**PF3D7_0219900 Uncharacterized protein, Plasmodium falciparum**

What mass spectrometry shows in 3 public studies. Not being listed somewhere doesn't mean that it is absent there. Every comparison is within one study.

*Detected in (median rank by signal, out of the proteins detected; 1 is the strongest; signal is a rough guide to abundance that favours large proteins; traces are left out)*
• gametocytes [rank 1800 of 4300 (1 study)]
• asexual blood stage (Plasmodium falciparum with Homo sapiens) [rank 2400 of 5900 (1 study)]
• cultured cells [rank 2300 of 3500 (1 study)]

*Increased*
• DPL deletion vs wild type, day 6 [Plasmodium falciparum IGP2 gametocytes in cultured human red blood cells]: 1.6× (n=4)
• DPL deletion vs wild type, day 9 [Plasmodium falciparum IGP2 gametocytes in cultured human red blood cells]: 1.6× (n=4)